== Gallus gallus Very low-density lipoprotein receptor (VLDLR) ==

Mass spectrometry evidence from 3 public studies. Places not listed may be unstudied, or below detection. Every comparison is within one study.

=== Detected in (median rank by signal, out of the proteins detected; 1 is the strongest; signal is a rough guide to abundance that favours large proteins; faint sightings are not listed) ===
• midbrain | #3400 of 5800 (1 study)

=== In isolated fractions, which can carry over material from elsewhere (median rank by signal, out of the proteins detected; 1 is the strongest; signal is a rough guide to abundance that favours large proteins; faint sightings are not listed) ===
• egg yolk, extracellular vesicles | #120 of 490 (1 study)

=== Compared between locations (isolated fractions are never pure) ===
• migrasomes (collagen) vs cell body [Gallus gallus embryo cells]: 2.6× higher (n=3)
• migrasomes (trypsin) vs cell body [Gallus gallus embryo cells]: 2.2× higher (n=2)